**Nhlrc3 NHL repeat containing 3, Rattus norvegicus**

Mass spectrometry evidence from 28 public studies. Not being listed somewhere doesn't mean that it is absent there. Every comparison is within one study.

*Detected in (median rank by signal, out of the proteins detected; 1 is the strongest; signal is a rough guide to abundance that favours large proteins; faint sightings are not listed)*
intestinal fluid: #240 of 480 (1 study)
urine: #600 of 1900 (1 study)
bone marrow mesenchymal stromal cells: #1500 of 7300 (1 study)
NR8383 cells: #1600 of 6000 (1 study)
prostate: #1600 of 3900 (1 study)
kidney: #2400 of 6500 (2 studies, 2100 to 2700)
atrial cardiomyocytes: #2000 of 4400 (1 study)
Sertoli cells: #2100 of 4400 (1 study)
cardiac fibroblasts: #1800 of 2800 (1 study)
lung: #3100 of 7600 (2 studies, 2700 to 3400)
cardiomyocytes: #2400 of 4700 (2 studies, 2300 to 2600)
thymus: #2200 of 3800 (1 study)
PC12 cells: #2300 of 3900 (1 study)
INS-1 cells: #2700 of 5000 (1 study)
kidney tubules: #3000 of 5900 (1 study)
glomerulus: #3100 of 6200 (1 study)
submandibular gland: #2900 of 4700 (1 study)
neurointermediate lobe of pituitary: #3600 of 7400 (2 studies, 3200 to 4100)
INS-1E cells: #4600 of 10000 (1 study)
spinal cord: #4500 of 6900 (2 studies, 4300 to 4800)
frontal cortex: #4600 of 6700 (1 study)

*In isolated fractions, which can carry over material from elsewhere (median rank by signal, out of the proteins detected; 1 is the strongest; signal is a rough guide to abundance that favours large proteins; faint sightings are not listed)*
INS-1E cells, nucleus: #2100 of 9300 (1 study)

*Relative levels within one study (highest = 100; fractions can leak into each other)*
kidney 100, lung 62, testis 32, skeletal muscle 32
fractions of INS-1E cells: nucleus 100, membranes 36, whole 29, cytoplasm 3

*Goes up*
membrane-enriched fraction of rat L6 myoblast cell line differentiated into myotubes | 3 days of differentiation vs undifferentiated myoblasts | 1.6× (n=3)
primary cells from DMBA-induced mammary tumours of female Wistar rats, expanded in culture | 3D spheroid culture vs 2D monolayer culture | 1.5× (n=5)
rat RCS chondrosarcoma cells | Torin1 vs untreated, Fam134a knockout | 2.4× (n=4)

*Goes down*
colonic epithelial cells isolated from male Wistar Munich rats | bile acid diet (1% w/w, 10 days) vs control diet | 1.4× (n=5)

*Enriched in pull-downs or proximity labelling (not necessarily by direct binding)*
streptavidin pull-downs of pacSph-labelled sphingolipid-protein complexes from Sgpl1-knockout rat Ins1E cells | UV crosslinking vs no UV, after pacSph labelling | 3× (n=4, technical repeats)

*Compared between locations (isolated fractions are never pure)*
Rattus norvegicus | cardiac fibroblasts vs cardiomyocytes | 1.6× higher (n=3)
Rattus norvegicus INS-1E cells | cytoplasm vs total lysate | 11× lower (n=3)
Rattus norvegicus INS-1E cells | nucleus vs total lysate | 3.3× higher (n=3)
Rattus norvegicus | lung vs kidney | 1.7× lower (n=4)
Rattus norvegicus | leg muscle vs kidney | 2.9× lower (n=4)
Rattus norvegicus | testis vs kidney | 3× lower (n=4)